slc12a2 – Solute carrier family 12 member 2, Danio rerio [A0A0G2KTI4]

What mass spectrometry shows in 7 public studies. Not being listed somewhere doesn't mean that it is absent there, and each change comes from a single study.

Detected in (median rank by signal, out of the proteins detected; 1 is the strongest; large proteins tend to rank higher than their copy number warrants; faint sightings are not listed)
brain [no. 240 of 800 (1 study)]
retina [no. 310 of 1300 (1 study)]
PAC2 cells [no. 1600 of 6400 (1 study)]
larva [no. 1700 of 6000 (1 study)]
larval trunk [no. 1800 of 5700 (1 study)]
eye [no. 1400 of 2700 (1 study)]
embryo [no. 2500 of 7700 (1 study)]